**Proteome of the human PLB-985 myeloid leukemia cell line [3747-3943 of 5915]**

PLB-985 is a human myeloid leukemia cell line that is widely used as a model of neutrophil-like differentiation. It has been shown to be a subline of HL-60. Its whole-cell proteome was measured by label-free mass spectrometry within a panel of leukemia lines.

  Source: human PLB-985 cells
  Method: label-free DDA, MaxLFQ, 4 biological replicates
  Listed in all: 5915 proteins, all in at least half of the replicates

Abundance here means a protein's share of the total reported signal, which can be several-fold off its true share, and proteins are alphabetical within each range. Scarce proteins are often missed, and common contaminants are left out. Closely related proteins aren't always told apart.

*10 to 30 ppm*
  AAR2
  ABCD1
  ABHD11
  ACOT8
  AFTPH
  ALAS1
  ALG11
  ALG8
  APTX
  ARHGAP18
  ARHGAP30
  ATG4B
  BECN1
  BLOC1S5
  BORCS7
  BRAP
  BRD1
  BRD7
  BUB1
  C11orf54
  C8orf82
  CBLL1
  CCDC25
  CCDC88C
  CCS
  CCZ1/CCZ1B
  CDC20
  CDK2AP1/CDK2AP2
  CFAP298
  CHEK2
  CIAO3
  CLCN7
  CLK3
  CLN6
  CMBL
  CNOT4
  COX15
  COX7A2L
  CYB5R1
  CYB5R4
  DCP2
  DGCR8
  DMD
  DUS1L
  DUSP3
  DUSP9
  EHBP1L1
  EMC2
  EMSY
  EPN1
  EVI2B
  EXOSC1
  FAM91A1
  FCER1G
  FMR1
  FN3KRP
  FXYD5
  GALM
  GCC2
  GCFC2
  GGA3
  GK/GK3
  GLE1
  GNA15
  GPX4
  GTF3C3
  HMCES
  HS2ST1
  IFT25
  IL17RA
  IMPACT
  INO80
  INTS2
  ITCH
  ITM2C
  ITPR2
  JAGN1
  KATNA1
  KCMF1
  KIAA0930
  KTI12
  LDB1
  LIN7C
  LOXL3
  LRRC57
  LYRM7
  MAFG
  MAX
  MCAT
  MCM3AP
  MECP2
  MED14
  MED16
  METTL26
  MICOS10
  MIS18A
  MIS18BP1
  MRFAP1
  MRPL33
  MT-ND5
  MTMR6
  MYD88
  NCK1
  NDUFB3
  NDUFB8
  NENF
  NFYC
  NOA1
  NSRP1
  NT5C3A
  NUF2
  ORC5
  OSBPL5
  PATL1
  PDCD2
  PDPR
  PHF10
  PHF14
  PJA2
  PLPPR3
  PMF1
  PNKD
  POLR3B
  POM121
  PRKAB1
  PSD4
  PTTG1IP
  RAB8B
  RABIF
  RETSAT
  RHOF
  RMND5A
  RNASEL
  RPS4Y1
  RSRC1
  RXRB
  SAMSN1
  SAP30
  SATB2
  SCAF1
  SDHC
  SERINC1
  SETD1A
  SH3GLB2
  SKP2
  SLC27A4
  SLC2A3/SLC2A14
  SLC39A14
  SLC4A2
  SLC4A7
  SLMAP
  SMC6
  SMG8
  SNX18
  SPC25
  SPTLC2
  SRBD1
  STX12
  SYVN1
  TAF4
  TAP1
  TBC1D10B
  TBC1D22A
  TCF3
  TEX30
  TFDP1
  TIMM29
  TMEM192
  TMEM209
  TMEM38B
  TMEM41A
  TMEM70
  TMF1
  TOR4A
  TPMT
  TRAFD1
  TRAPPC11
  TSTD1
  TTK
  TUBGCP4
  UAP1L1
  UBR1
  USP16
  USP34
  VAMP3
  XPC
  YEATS4
  YIPF5
  YTHDF1
  ZBTB7B
  ZNF106
  ZNF22
  ZNF24
  ZNF428
  ZNF593
  ZNF768
  ZNF830